Human HEK293T virus-like particle trapping of Salmonella Typhimurium SspH2 host partners versus an eDHFR control bait

SspH2 is a Salmonella Typhimurium effector of the NEL family of E3 ubiquitin ligases. It is injected into host cells by the type III secretion system and has been linked to actin dynamics and NOD1 immune signalling. In the Virotrap method, the bait is fused to HIV-1 Gag and expressed in HEK293T cells together with FLAG-tagged VSV-G. The bait and its bound host proteins are packed into budding virus-like particles, which are captured from the medium with anti-FLAG beads and compared with particles made with a Gag fusion to E. coli dihydrofolate reductase, which serves as a non-specific control bait.

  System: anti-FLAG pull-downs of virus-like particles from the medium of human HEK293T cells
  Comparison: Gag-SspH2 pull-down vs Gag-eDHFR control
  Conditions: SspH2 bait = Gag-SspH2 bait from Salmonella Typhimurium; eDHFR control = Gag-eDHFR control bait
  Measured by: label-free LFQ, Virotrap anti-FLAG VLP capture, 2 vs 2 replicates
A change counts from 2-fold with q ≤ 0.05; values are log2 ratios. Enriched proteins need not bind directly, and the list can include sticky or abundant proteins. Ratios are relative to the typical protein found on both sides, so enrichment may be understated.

Of 213 proteins compared, 4 were enriched.

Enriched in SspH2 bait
gene_name	log2_fold_change	replicates_agreeing
PFN1	+4.6	2/2
IST1	+1.5	2/2
MITD1	+1.4	2/2
HSP90AB1	+1.2	2/2

Profilin-1 stands out far above everything else, which fits its known direct binding to SspH2 and the effector's link to actin polymerization. IST1 and MITD1 are ESCRT-III-associated proteins, and such proteins are recruited by Gag during particle budding, so their enrichment may reflect the budding machinery rather than SspH2 binding. The bait was overexpressed in uninfected human cells rather than delivered by bacteria.